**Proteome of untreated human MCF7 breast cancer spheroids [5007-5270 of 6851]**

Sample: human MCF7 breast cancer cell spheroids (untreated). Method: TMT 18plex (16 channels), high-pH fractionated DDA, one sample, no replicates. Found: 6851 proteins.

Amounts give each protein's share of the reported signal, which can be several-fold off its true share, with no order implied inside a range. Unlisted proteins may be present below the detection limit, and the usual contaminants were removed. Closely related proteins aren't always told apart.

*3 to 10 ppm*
gene name	description
ABHD6	Monoacylglycerol lipase ABHD6
ACAD11	Acyl-CoA dehydrogenase family member 11
ACTR8	Actin-related protein 8
ADCY9	Adenylate cyclase type 9
ADSS1	Adenylosuccinate synthetase isozyme 1
AFAP1	Actin filament-associated protein 1
AFG2B	ATPase family gene 2 protein homolog B
AGPAT4	1-acyl-sn-glycerol-3-phosphate acyltransferase delta
AGPS	Alkyldihydroxyacetonephosphate synthase, peroxisomal
AKAP10	A-kinase anchor protein 10, mitochondrial
ALG11	GDP-Man:Man(3)GlcNAc(2)-PP-Dol alpha-1,2-mannosyltransferase
AMDHD2	N-acetylglucosamine-6-phosphate deacetylase
ANAPC10	Anaphase-promoting complex subunit 10
ANKRD40	Ankyrin repeat domain-containing protein 40
AP5Z1	AP-5 complex subunit zeta-1
APC	Adenomatous polyposis coli protein
ARHGAP29	Rho GTPase-activating protein 29
ARHGEF18	Rho guanine nucleotide exchange factor 18
ARHGEF28	Rho guanine nucleotide exchange factor 28
ARL8B	ADP-ribosylation factor-like protein 8B
ARLN	Sarcoplasmic/endoplasmic reticulum calcium ATPase regulator ARLN
ATF2	Cyclic AMP-dependent transcription factor ATF-2
ATG13	Autophagy-related protein 13
ATG4B	Cysteine protease ATG4B
AVEN	Cell death regulator Aven
BBX	HMG box transcription factor BBX
BLOC1S3	Biogenesis of lysosome-related organelles complex 1 subunit 3
BRCC3	Lys-63-specific deubiquitinase BRCC36
BRD9	Bromodomain-containing protein 9
BRIP1	Fanconi anemia group J protein
BRMS1L	Breast cancer metastasis-suppressor 1-like protein
BTRC	F-box/WD repeat-containing protein 1A
C18orf32	UPF0729 protein C18orf32
C19orf25	UPF0449 protein C19orf25
C5orf24	UPF0461 protein C5orf24
C8orf33	UPF0488 protein C8orf33
CABIN1	Calcineurin-binding protein cabin-1
CAPN5	Calpain-5
CARNMT1	Carnosine N-methyltransferase
CASZ1	Zinc finger protein castor homolog 1
CCDC102A	Coiled-coil domain-containing protein 102A
CCDC186	Coiled-coil domain-containing protein 186
CCDC40	Coiled-coil domain-containing protein 40
CCDC85C	Coiled-coil domain-containing protein 85C
CCNYL1	Cyclin-Y-like protein 1
CDC34	Ubiquitin-conjugating enzyme E2 R1
CDCA8	Borealin
CDKN1A	Cyclin-dependent kinase inhibitor 1
CELSR1	Cadherin EGF LAG seven-pass G-type receptor 1
CEP85	Centrosomal protein of 85 kDa
CGAS	Cyclic GMP-AMP synthase
CHAF1A	Chromatin assembly factor 1 subunit A
CHDH	Choline dehydrogenase, mitochondrial
CHEK1	Serine/threonine-protein kinase Chk1
CLP1	Polyribonucleotide 5'-hydroxyl-kinase Clp1
CLSTN1	Calsyntenin-1
CNOT7	CCR4-NOT transcription complex subunit 7
COBLL1	Cordon-bleu protein-like 1
CRACDL	CRACD-like protein
CROT	Peroxisomal carnitine O-octanoyltransferase
CUSTOS	Protein CUSTOS
CYFIP2	Cytoplasmic FMR1-interacting protein 2
DDHD2	Triacylglycerol hydrolase DDHD2
DDX55	ATP-dependent RNA helicase DDX55
DDX60	Probable ATP-dependent RNA helicase DDX60
DENND1A	DENN domain-containing protein 1A
DERL1	Derlin-1
DIP2A	Disco-interacting protein 2 homolog A
DMAC2	Distal membrane-arm assembly complex protein 2
DNAJC16	DnaJ homolog subfamily C member 16
DNASE1L1	Deoxyribonuclease-1-like 1
DYNLRB1	Dynein light chain roadblock-type 1
ELF1	ETS-related transcription factor Elf-1
ELMO3	Engulfment and cell motility protein 3
EMSY	BRCA2-interacting transcriptional repressor EMSY
EPHA3	Ephrin type-A receptor 3
EPHA4	Ephrin type-A receptor 4
ERBB2	Receptor tyrosine-protein kinase erbB-2
ESR1	Estrogen receptor
ETV6	Transcription factor ETV6
FAIM	Fas apoptotic inhibitory molecule 1
FAM169A	Soluble lamin-associated protein of 75 kDa
FAM210A	Protein FAM210A
FAM83D	Protein FAM83D
FAM83G	Protein FAM83G
FASTKD2	FAST kinase domain-containing protein 2, mitochondrial
FAT1	Protocadherin Fat 1
FBXL12	F-box/LRR-repeat protein 12
FBXO6	F-box only protein 6
FKBP7	Peptidyl-prolyl cis-trans isomerase FKBP7
FKBPL	FK506-binding protein-like
FLVCR1	Choline/ethanolamine transporter FLVCR1
GALT	Galactose-1-phosphate uridylyltransferase
GEMIN6	Gem-associated protein 6
GFPT2	Glutamine--fructose-6-phosphate aminotransferase [isomerizing] 2
GINS2	DNA replication complex GINS protein PSF2
GINS4	DNA replication complex GINS protein SLD5
GLMN	Glomulin
GMEB1	Glucocorticoid modulatory element-binding protein 1
GPX1	Glutathione peroxidase 1
GPX7	Glutathione peroxidase 7
GRK6	G protein-coupled receptor kinase 6
HEATR3	HEAT repeat-containing protein 3
HLA-DPB1	HLA class II histocompatibility antigen, DP beta 1 chain
HMGN3	High mobility group nucleosome-binding domain-containing protein 3
IFT140	Intraflagellar transport protein 140 homolog
IFT56	Intraflagellar transport protein 56
INTS11	Integrator complex subunit 11
INTS2	Integrator complex subunit 2
INTS5	Integrator complex subunit 5
IP6K1	Inositol hexakisphosphate kinase 1
ITSN2	Intersectin-2
JADE2	E3 ubiquitin-protein ligase Jade-2
KANSL1	KAT8 regulatory NSL complex subunit 1
KCT2	Keratinocyte-associated transmembrane protein 2
KDM4B	Lysine-specific demethylase 4B
KDM5A	Lysine-specific demethylase 5A
KIF20B	Kinesin-like protein KIF20B
LDB1	LIM domain-binding protein 1
LGMN	Legumain
LSM12	Protein LSM12
MALSU1	Mitochondrial assembly of ribosomal large subunit protein 1
MAP3K1	Mitogen-activated protein kinase kinase kinase 1
MAP3K2	Mitogen-activated protein kinase kinase kinase 2
MATN2	Matrilin-2
MBD4	Methyl-CpG-binding domain protein 4
MCEE	Methylmalonyl-CoA epimerase, mitochondrial
MCL1	Induced myeloid leukemia cell differentiation protein Mcl-1
MEA1	Male-enhanced antigen 1
MECR	Enoyl-[acyl-carrier-protein] reductase, mitochondrial
MED13L	Mediator of RNA polymerase II transcription subunit 13-like
METTL17	Ribosome assembly protein METTL17, mitochondrial
METTL5	rRNA N(6)-adenosine-methyltransferase METTL5
MGAT4B	Alpha-1,3-mannosyl-glycoprotein 4-beta-N-acetylglucosaminyltransferase B
MINDY1	Ubiquitin carboxyl-terminal hydrolase MINDY-1
MLST8	Target of rapamycin complex subunit LST8
MPHOSPH8	M-phase phosphoprotein 8
MRPL32	Large ribosomal subunit protein bL32m
MRPL51	Large ribosomal subunit protein mL51
MRPS18B	Small ribosomal subunit protein mS40
MTHFR	Methylenetetrahydrofolate reductase (NADPH)
MTMR14	Phosphatidylinositol-3,5-bisphosphate 3-phosphatase MTMR14
MTNAP1	Mitochondrial nucleoid-associated protein 1
MTO1	5-taurinomethyluridine-[tRNA] synthase subunit MTO1, mitochondrial
MYO19	Unconventional myosin-XIX
NBEA	Neurobeachin
NEURL4	Neuralized-like protein 4
NHLRC3	NHL repeat-containing protein 3
NOPCHAP1	NOP protein chaperone 1
NPDC1	Neural proliferation differentiation and control protein 1
NR2F6	Nuclear receptor subfamily 2 group F member 6
NUDCD2	NudC domain-containing protein 2
NUP42	Nucleoporin NUP42
OBSL1	Obscurin-like protein 1
OSBPL5	Oxysterol-binding protein-related protein 5
PADI3	Protein-arginine deiminase type-3
PANK1	Pantothenate kinase 1
PCDHB8	Protocadherin beta-8
PHACTR4	Phosphatase and actin regulator 4
PHC3	Polyhomeotic-like protein 3
PHLDA3	Pleckstrin homology-like domain family A member 3
PHLDB1	Pleckstrin homology-like domain family B member 1
PIGO	GPI ethanolamine phosphate transferase 3, catalytic subunit
PIGQ	Phosphatidylinositol N-acetylglucosaminyltransferase subunit Q
PIP4K2A	Phosphatidylinositol 5-phosphate 4-kinase type-2 alpha
PLCH1	1-phosphatidylinositol 4,5-bisphosphate phosphodiesterase eta-1
PLD2	Phospholipase D2
PLEKHM2	Pleckstrin homology domain-containing family M member 2
PLXNB1	Plexin-B1
POLR2D	DNA-directed RNA polymerase II subunit RPB4
POLR2F	DNA-directed RNA polymerases I, II, and III subunit RPABC2
POLR3B	DNA-directed RNA polymerase III subunit RPC2
PPP1R12B	Protein phosphatase 1 regulatory subunit 12B
PRKAR2B	cAMP-dependent protein kinase type II-beta regulatory subunit
PTRH1	Peptidyl-tRNA hydrolase
RAB11A	Ras-related protein Rab-11A
RAD17	Cell cycle checkpoint protein RAD17
RARA	Retinoic acid receptor alpha
RASA2	Ras GTPase-activating protein 2
RASA3	Ras GTPase-activating protein 3
RBM33	RNA-binding protein 33
RBSN	Rabenosyn-5
RCC1L	RCC1-like G exchanging factor-like protein
RETREG2	Reticulophagy regulator 2
RIOX2	Ribosomal oxygenase 2
RIPOR1	Rho family-interacting cell polarization regulator 1
RNASEH2C	Ribonuclease H2 subunit C
RNF149	E3 ubiquitin-protein ligase RNF149
ROBO1	Roundabout homolog 1
RPP40	Ribonuclease P protein subunit p40
RPUSD3	Mitochondrial mRNA pseudouridine synthase RPUSD3
RREB1	Ras-responsive element-binding protein 1
RTN2	Reticulon-2
SAAL1	Protein SAAL1
SCLT1	Sodium channel and clathrin linker 1
SCRN2	Secernin-2
SDC2	Syndecan-2
SELENOW	Selenoprotein W
SERPINA5	Plasma serine protease inhibitor
SFXN4	Sideroflexin-4
SGF29	SAGA-associated factor 29
SIPA1	Signal-induced proliferation-associated protein 1
SLBP	Histone RNA hairpin-binding protein
SLC1A4	Neutral amino acid transporter A
SLC25A32	Solute carrier family 25 member 32
SLC30A5	Proton-coupled zinc antiporter SLC30A5
SLC35A1	CMP-sialic acid transporter
SLX9	Ribosome biogenesis protein SLX9 homolog
SMAD4	Mothers against decapentaplegic homolog 4
SMPDL3B	Acid sphingomyelinase-like phosphodiesterase 3b
SNX29	Sorting nexin-29
SORBS3	Vinexin
SPAST	Spastin
SPICE1	Spindle and centriole-associated protein 1
SPPL2B	Signal peptide peptidase-like 2B
SPTY2D1	Protein SPT2 homolog
SRFBP1	Serum response factor-binding protein 1
ST3GAL1	CMP-N-acetylneuraminate-beta-galactosamide-alpha-2,3-sialyltransferase 1
STC2	Stanniocalcin-2
STX18	Syntaxin-18
TBCEL	Tubulin-specific chaperone cofactor E-like protein
TBX2	T-box transcription factor TBX2
TEX30	Testis-expressed protein 30
TFAP2C	Transcription factor AP-2 gamma
TGFB1	Transforming growth factor beta-1 proprotein
THADA	tRNA (32-2'-O)-methyltransferase regulator THADA
THSD4	Thrombospondin type-1 domain-containing protein 4
TIMM22	Mitochondrial import inner membrane translocase subunit Tim22
TMEM101	Transmembrane protein 101
TMEM167A	Protein kish-A
TNC	Tenascin
TP53BP2	Apoptosis-stimulating of p53 protein 2
TPRN	Taperin
TRAPPC12	Trafficking protein particle complex subunit 12
TRIM67	Tripartite motif-containing protein 67
TRMT61A	tRNA (adenine(58)-N(1))-methyltransferase catalytic subunit TRMT61A
TTC17	Tetratricopeptide repeat protein 17
TTC7A	Tetratricopeptide repeat protein 7A
TTI1	TELO2-interacting protein 1 homolog
TTI2	TELO2-interacting protein 2
TTL	Tubulin--tyrosine ligase
TXNIP	Thioredoxin-interacting protein
TXNRD2	Thioredoxin reductase 2, mitochondrial
TYK2	Non-receptor tyrosine-protein kinase TYK2
UBB	Polyubiquitin-B
UBE2C	Ubiquitin-conjugating enzyme E2 C
UBR3	E3 ubiquitin-protein ligase UBR3
UHRF2	E3 ubiquitin-protein ligase UHRF2
ULBP2	UL16-binding protein 2
ULK3	Serine/threonine-protein kinase ULK3
UNC13D	Protein unc-13 homolog D
UQCC4	Ubiquinol-cytochrome c reductase complex assembly factor 4
URB1	Nucleolar pre-ribosomal-associated protein 1
VKORC1	Vitamin K epoxide reductase complex subunit 1
VPS37B	Vacuolar protein sorting-associated protein 37B
WDR59	GATOR2 complex protein WDR59
ZBTB1	Zinc finger and BTB domain-containing protein 1
ZBTB42	Zinc finger and BTB domain-containing protein 42
ZFP36L2	mRNA decay activator protein ZFP36L2
ZHX1	Zinc fingers and homeoboxes protein 1
ZNF207	BUB3-interacting and GLEBS motif-containing protein ZNF207
ZNF362	Zinc finger protein 362
ZNF385A	Zinc finger protein 385A
ZNF800	Zinc finger protein 800